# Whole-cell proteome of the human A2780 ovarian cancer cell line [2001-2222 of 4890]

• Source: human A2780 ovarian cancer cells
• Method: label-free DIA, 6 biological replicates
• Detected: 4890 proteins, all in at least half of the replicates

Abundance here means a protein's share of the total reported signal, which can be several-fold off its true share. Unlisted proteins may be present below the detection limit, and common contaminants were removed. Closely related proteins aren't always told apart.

2001. SREK1, Splicing regulatory glutamine/lysine-rich protein 1 | 67 ppm
2002. AHCTF1, Protein ELYS | 67 ppm
2003. TMT1A, Thiol S-methyltransferase TMT1A | 67 ppm, seen in 5 of 6
2004. TBX2, T-box transcription factor TBX2 | 67 ppm
2005. COPE, Coatomer subunit epsilon | 67 ppm
2006. GLYR1, Cytokine-like nuclear factor N-PAC | 67 ppm
2007. PUM1, Pumilio homolog 1 | 67 ppm
2008. NUFIP2, FMR1-interacting protein NUFIP2 | 67 ppm
2009. RABGGTA, Geranylgeranyl transferase type-2 subunit alpha | 67 ppm
2010. CIAO1, Probable cytosolic iron-sulfur protein assembly protein CIAO1 | 67 ppm
2011. NCAPG, Condensin complex subunit 3 | 67 ppm
2012. DIAPH1, Protein diaphanous homolog 1 | 67 ppm
2013. RAB13, Ras-related protein Rab-13 | 67 ppm
2014. NNT, NAD(P) transhydrogenase, mitochondrial | 67 ppm
2015. SNX4, Sorting nexin-4 | 67 ppm
2016. ATP13A1, Endoplasmic reticulum transmembrane helix translocase | 67 ppm
2017. SUGP2, SURP and G-patch domain-containing protein 2 | 67 ppm
2018. FBXO2, F-box only protein 2 | 66 ppm
2019. CUL2, Cullin-2 | 66 ppm
2020. ROCK2, Rho-associated protein kinase 2 | 66 ppm
2021. KIF23, Kinesin-like protein KIF23 | 66 ppm
2022. MYL6B, Myosin light chain 6B | 66 ppm
2023. SLBP, Histone RNA hairpin-binding protein | 66 ppm, seen in 4 of 6
2024. LACTB2, Endoribonuclease LACTB2 | 66 ppm
2025. PHPT1, 14 kDa phosphohistidine phosphatase | 66 ppm
2026. RBBP7, Histone-binding protein RBBP7 | 66 ppm
2027. AARSD1, Alanyl-tRNA editing protein Aarsd1 | 66 ppm
2028. UFL1, E3 UFM1-protein ligase 1 | 66 ppm
2029. CSTF3, Cleavage stimulation factor subunit 3 | 66 ppm
2030. CDC42, Cell division control protein 42 homolog | 66 ppm
2031. ZCCHC3, Zinc finger CCHC domain-containing protein 3 | 66 ppm
2032. NOL9, Polynucleotide 5'-hydroxyl-kinase NOL9 | 66 ppm
2033. AACS, Acetoacetyl-CoA synthetase | 66 ppm
2034. NXF1, Nuclear RNA export factor 1 | 66 ppm
2035. NOL11, Nucleolar protein 11 | 66 ppm
2036. NDUFAF3, NADH dehydrogenase [ubiquinone] 1 alpha subcomplex assembly factor 3 | 66 ppm
2037. PITPNB, Phosphatidylinositol transfer protein beta isoform | 66 ppm
2038. CCS, Copper chaperone for superoxide dismutase | 66 ppm
2039. NDUFB5, NADH dehydrogenase [ubiquinone] 1 beta subcomplex subunit 5, mitochondrial | 66 ppm
2040. NDUFA8, NADH dehydrogenase [ubiquinone] 1 alpha subcomplex subunit 8 | 66 ppm
2041. PML, Protein PML | 66 ppm
2042. TAX1BP3, Tax1-binding protein 3 | 66 ppm
2043. HEXIM1, Protein HEXIM1 | 66 ppm
2044. RPAP3, RNA polymerase II-associated protein 3 | 66 ppm
2045. MRPS28, Small ribosomal subunit protein bS1m | 66 ppm
2046. TTC4, Tetratricopeptide repeat protein 4 | 65 ppm
2047. ARHGEF1, Rho guanine nucleotide exchange factor 1 | 65 ppm
2048. EIF2B3, Translation initiation factor eIF2B subunit gamma | 65 ppm
2049. RBM17, Splicing factor 45 | 65 ppm
2050. EML2, Echinoderm microtubule-associated protein-like 2 | 65 ppm
2051. EXOSC4, Exosome complex component RRP41 | 65 ppm
2052. SAAL1, Protein SAAL1 | 65 ppm
2053. MRPS26, Small ribosomal subunit protein mS26 | 65 ppm
2054. HAGH, Hydroxyacylglutathione hydrolase, mitochondrial | 65 ppm
2055. COPS8, COP9 signalosome complex subunit 8 | 65 ppm
2056. DMD, Dystrophin | 65 ppm
2057. ZC3H15, Zinc finger CCCH domain-containing protein 15 | 65 ppm
2058. SMYD5, Protein-lysine N-trimethyltransferase SMYD5 | 65 ppm
2059. QKI, KH domain-containing RNA-binding protein QKI | 65 ppm
2060. COA4, Cytochrome c oxidase assembly factor 4 homolog, mitochondrial | 65 ppm
2061. POLR2J, DNA-directed RNA polymerase II subunit RPB11-a | 65 ppm
2062. LSM4, U6 snRNA-associated Sm-like protein LSm4 | 65 ppm
2063. YES1, Tyrosine-protein kinase Yes | 65 ppm
2064. SMS, Spermine synthase | 65 ppm
2065. BCLAF1, Bcl-2-associated transcription factor 1 | 65 ppm
2066. PELO, Protein pelota homolog | 64 ppm
2067. CASP8, Caspase-8 | 64 ppm
2068. DUSP12, Dual specificity protein phosphatase 12 | 64 ppm
2069. SLAIN2, SLAIN motif-containing protein 2 | 64 ppm
2070. GNL2, Nucleolar GTP-binding protein 2 | 64 ppm
2071. ASMTL, Probable bifunctional dTTP/UTP pyrophosphatase/methyltransferase protein | 64 ppm
2072. MTA3, Metastasis-associated protein MTA3 | 64 ppm
2073. GGPS1, Geranylgeranyl pyrophosphate synthase | 64 ppm
2074. CDKN2AIP, CDKN2A-interacting protein | 64 ppm
2075. NMRAL1, NmrA-like family domain-containing protein 1 | 64 ppm
2076. HCK, Tyrosine-protein kinase HCK | 64 ppm, seen in 4 of 6
2077. TSG101, Tumor susceptibility gene 101 protein | 64 ppm
2078. IKBIP, Inhibitor of nuclear factor kappa-B kinase-interacting protein | 64 ppm
2079. DCTN3, Dynactin subunit 3 | 64 ppm
2080. FLOT2, Flotillin-2 | 64 ppm
2081. HAX1, HCLS1-associated protein X-1 | 64 ppm
2082. SLC35A4, SLC35A4 upstream open reading frame protein | 64 ppm
2083. EFHD2, EF-hand domain-containing protein D2 | 64 ppm
2084. MRPL27, Large ribosomal subunit protein bL27m | 64 ppm
2085. GPHN, Gephyrin | 64 ppm
2086. MRPL21, Large ribosomal subunit protein bL21m | 64 ppm
2087. SUPT6H, Transcription elongation factor SPT6 | 64 ppm
2088. BROX, BRO1 domain-containing protein BROX | 64 ppm
2089. ARHGAP5, Rho GTPase-activating protein 5 | 64 ppm
2090. KPNA1, Importin subunit alpha-5 | 64 ppm
2091. APPL1, DCC-interacting protein 13-alpha | 64 ppm
2092. CLTB, Clathrin light chain B | 64 ppm
2093. SF3B4, Splicing factor 3B subunit 4 | 63 ppm
2094. GSN, Gelsolin | 63 ppm
2095. ARIH1, E3 ubiquitin-protein ligase ARIH1 | 63 ppm
2096. MRPL53, Large ribosomal subunit protein mL53 | 63 ppm
2097. UBE2G1, Ubiquitin-conjugating enzyme E2 G1 | 63 ppm
2098. SNAP23, Synaptosomal-associated protein 23 | 63 ppm
2099. DNTTIP2, Deoxynucleotidyltransferase terminal-interacting protein 2 | 63 ppm
2100. ZNF326, DBIRD complex subunit ZNF326 | 63 ppm
2101. PRPS2, Ribose-phosphate pyrophosphokinase 2 | 63 ppm
2102. LRWD1, Leucine-rich repeat and WD repeat-containing protein 1 | 63 ppm
2103. NELFCD, Negative elongation factor C/D | 63 ppm
2104. ZRANB2, Zinc finger Ran-binding domain-containing protein 2 | 63 ppm
2105. SLC25A33, Solute carrier family 25 member 33 | 63 ppm
2106. BABAM2, BRISC and BRCA1-A complex member 2 | 63 ppm
2107. FAF1, FAS-associated factor 1 | 63 ppm
2108. KNTC1, Kinetochore-associated protein 1 | 63 ppm
2109. SSU72, RNA polymerase II subunit A C-terminal domain phosphatase SSU72 | 63 ppm
2110. GPAA1, GPI-anchor transamidase component GPAA1 | 63 ppm
2111. MYL9, Myosin regulatory light polypeptide 9 | 63 ppm
2112. JAM3, Junctional adhesion molecule C | 63 ppm
2113. COPS7B, COP9 signalosome complex subunit 7b | 63 ppm
2114. MCFD2, Multiple coagulation factor deficiency protein 2 | 63 ppm
2115. DNAJC19, Mitochondrial import inner membrane translocase subunit TIM14 | 63 ppm
2116. MRPL16, Large ribosomal subunit protein uL16m | 63 ppm
2117. WDR33, pre-mRNA 3' end processing protein WDR33 | 62 ppm
2118. CDK2, Cyclin-dependent kinase 2 | 62 ppm
2119. LSS, Lanosterol synthase | 62 ppm
2120. EXTL2, Exostosin-like 2 | 62 ppm
2121. NDUFA5, NADH dehydrogenase [ubiquinone] 1 alpha subcomplex subunit 5 | 62 ppm
2122. TMEM11, Transmembrane protein 11, mitochondrial | 62 ppm
2123. KRBA1, Protein KRBA1 | 62 ppm
2124. SPTBN2, Spectrin beta chain, non-erythrocytic 2 | 62 ppm
2125. NSA2, Ribosome biogenesis protein NSA2 homolog | 62 ppm
2126. GATAD2A, Transcriptional repressor p66-alpha | 62 ppm
2127. DUSP3, Dual specificity protein phosphatase 3 | 62 ppm
2128. SEPHS1, Selenide, water dikinase 1 | 62 ppm
2129. FAR1, Fatty acyl-CoA reductase 1 | 62 ppm
2130. RTN2, Reticulon-2 | 62 ppm
2131. PRPS1, Ribose-phosphate pyrophosphokinase 1 | 62 ppm
2132. RBFOX2, RNA binding protein fox-1 homolog 2 | 62 ppm
2133. IST1, IST1 homolog | 62 ppm
2134. JAGN1, Protein jagunal homolog 1 | 62 ppm
2135. NDUFAF4, NADH dehydrogenase [ubiquinone] 1 alpha subcomplex assembly factor 4 | 62 ppm
2136. RAB21, Ras-related protein Rab-21 | 62 ppm
2137. GBA1, Lysosomal acid glucosylceramidase | 62 ppm
2138. CDC42EP1, Cdc42 effector protein 1 | 62 ppm
2139. CCDC47, PAT complex subunit CCDC47 | 62 ppm
2140. TCF25, Ribosome quality control complex subunit TCF25 | 62 ppm
2141. GTF2F2, General transcription factor IIF subunit 2 | 62 ppm
2142. VPS37A, Vacuolar protein sorting-associated protein 37A | 62 ppm
2143. HMGCL, Hydroxymethylglutaryl-CoA lyase, mitochondrial | 61 ppm
2144. SLC25A24, Mitochondrial adenyl nucleotide antiporter SLC25A24 | 61 ppm
2145. AAK1, AP2-associated protein kinase 1 | 61 ppm
2146. ERI1, 3'-5' exoribonuclease 1 | 61 ppm
2147. PRPF38A, Pre-mRNA-splicing factor 38A | 61 ppm
2148. CMTR1, Cap-specific mRNA (nucleoside-2'-O-)-methyltransferase 1 | 61 ppm
2149. ESYT1, Extended synaptotagmin-1 | 61 ppm
2150. SMARCB1, SWI/SNF-related matrix-associated actin-dependent regulator of chromatin subfamily B member 1 | 61 ppm
2151. ABI2, Abl interactor 2 | 61 ppm
2152. HK2, Hexokinase-2 | 61 ppm
2153. ADNP, Activity-dependent neuroprotector homeobox protein | 61 ppm
2154. INPPL1, Phosphatidylinositol 3,4,5-trisphosphate 5-phosphatase 2 | 61 ppm
2155. CYP1B1, Cytochrome P450 1B1 | 61 ppm
2156. LUC7L3, Luc7-like protein 3 | 61 ppm
2157. RABGAP1, Rab GTPase-activating protein 1 | 61 ppm
2158. GSPT2, Eukaryotic peptide chain release factor GTP-binding subunit ERF3B | 61 ppm
2159. APOO, MICOS complex subunit MIC26 | 61 ppm
2160. PTGES2, Prostaglandin E synthase 2 | 61 ppm
2161. LDLR, Low-density lipoprotein receptor | 61 ppm
2162. PRKAG1, 5'-AMP-activated protein kinase subunit gamma-1 | 61 ppm
2163. ARHGEF2, Rho guanine nucleotide exchange factor 2 | 61 ppm
2164. STT3B, Dolichyl-diphosphooligosaccharide--protein glycosyltransferase subunit STT3B | 61 ppm
2165. ATP6V0A1, V-type proton ATPase 116 kDa subunit a 1 | 61 ppm
2166. FLNC, Filamin-C | 61 ppm
2167. GTF2B, Transcription initiation factor IIB | 61 ppm
2168. CAPZA2, F-actin-capping protein subunit alpha-2 | 61 ppm
2169. CEMIP2, Cell surface hyaluronidase CEMIP2 | 60 ppm
2170. CEMIP, Cell migration-inducing and hyaluronan-binding protein | 60 ppm
2171. TJP1, Tight junction protein 1 | 60 ppm
2172. PSMG2, Proteasome assembly chaperone 2 | 60 ppm
2173. PNPO, Pyridoxine-5'-phosphate oxidase | 60 ppm
2174. HSP90AB4P, Putative heat shock protein HSP 90-beta 4 | 60 ppm
2175. POLD3, DNA polymerase delta subunit 3 | 60 ppm
2176. TRAPPC8, Trafficking protein particle complex subunit 8 | 60 ppm
2177. ACOT9, Acyl-coenzyme A thioesterase 9, mitochondrial | 60 ppm
2178. HTATSF1, 17S U2 SnRNP complex component HTATSF1 | 60 ppm
2179. RSF1, Remodeling and spacing factor 1 | 60 ppm
2180. POMP, Proteasome maturation protein | 60 ppm
2181. SMAP2, Stromal membrane-associated protein 2 | 60 ppm
2182. DFFA, DNA fragmentation factor subunit alpha | 60 ppm
2183. TXNRD1, Thioredoxin reductase 1, cytoplasmic | 60 ppm
2184. VPS4A, Vacuolar protein sorting-associated protein 4A | 60 ppm
2185. CHMP4A, Charged multivesicular body protein 4a | 60 ppm
2186. STXBP3, Syntaxin-binding protein 3 | 60 ppm
2187. STK26, Serine/threonine-protein kinase 26 | 60 ppm
2188. EFL1, Elongation factor-like GTPase 1 | 60 ppm
2189. FXR1, RNA-binding protein FXR1 | 60 ppm
2190. SCAMP4, Secretory carrier-associated membrane protein 4 | 60 ppm
2191. MAGED2, Melanoma-associated antigen D2 | 60 ppm
2192. SDC1, Syndecan-1 | 60 ppm
2193. EMC2, ER membrane protein complex subunit 2 | 60 ppm
2194. MRPS7, Small ribosomal subunit protein uS7m | 60 ppm
2195. NIT1, Deaminated glutathione amidase | 59 ppm
2196. ZNF598, E3 ubiquitin-protein ligase ZNF598 | 59 ppm
2197. TAGLN2, Transgelin-2 | 59 ppm
2198. DDX24, ATP-dependent RNA helicase DDX24 | 59 ppm
2199. RRAGA, Ras-related GTP-binding protein A | 59 ppm
2200. PPME1, Protein phosphatase methylesterase 1 | 59 ppm
2201. GNG12, Guanine nucleotide-binding protein G(I)/G(S)/G(O) subunit gamma-12 | 59 ppm
2202. GATM, Glycine amidinotransferase, mitochondrial | 59 ppm, seen in 5 of 6
2203. PLEKHA6, Pleckstrin homology domain-containing family A member 6 | 59 ppm, seen in 4 of 6
2204. SUPT4H1, Transcription elongation factor SPT4 | 59 ppm
2205. GRWD1, Glutamate-rich WD repeat-containing protein 1 | 59 ppm
2206. CARS2, Probable cysteine--tRNA ligase, mitochondrial | 59 ppm
2207. NECAP1, Adaptin ear-binding coat-associated protein 1 | 59 ppm
2208. PPCS, Phosphopantothenate--cysteine ligase | 59 ppm
2209. PCYOX1, Prenylcysteine oxidase 1 | 59 ppm
2210. SRRM1, Serine/arginine repetitive matrix protein 1 | 59 ppm
2211. CLIP1, CAP-Gly domain-containing linker protein 1 | 59 ppm
2212. SMAD4, Mothers against decapentaplegic homolog 4 | 59 ppm
2213. ASH2L, Set1/Ash2 histone methyltransferase complex subunit ASH2 | 59 ppm
2214. NACC1, Nucleus accumbens-associated protein 1 | 59 ppm
2215. CASK, Peripheral plasma membrane protein CASK | 59 ppm
2216. MOB1B/MOB1A, MOB kinase activator 1B | 59 ppm
2217. EXOSC10, Exosome complex component 10 | 59 ppm
2218. COPS3, COP9 signalosome complex subunit 3 | 59 ppm
2219. NFU1, NFU1 iron-sulfur cluster scaffold homolog, mitochondrial | 59 ppm
2220. DAG1, Dystroglycan 1 | 58 ppm
2221. ACO1, Cytoplasmic aconitate hydratase | 58 ppm
2222. PHAX, Phosphorylated adapter RNA export protein | 58 ppm